Thermosome subunit 2 (cct2), Haloferax volcanii

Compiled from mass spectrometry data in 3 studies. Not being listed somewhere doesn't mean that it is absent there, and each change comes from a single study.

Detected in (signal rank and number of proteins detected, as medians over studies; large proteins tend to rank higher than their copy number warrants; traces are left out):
• cultured cells — rank 9 of 2100 (2 studies, 5 to 13)

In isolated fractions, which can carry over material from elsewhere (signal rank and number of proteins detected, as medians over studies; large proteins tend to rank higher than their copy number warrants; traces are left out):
• cultured cells, soluble fraction — rank 13 of 2200 (1 study)
• cultured cells, membranes — rank 77 of 2200 (1 study)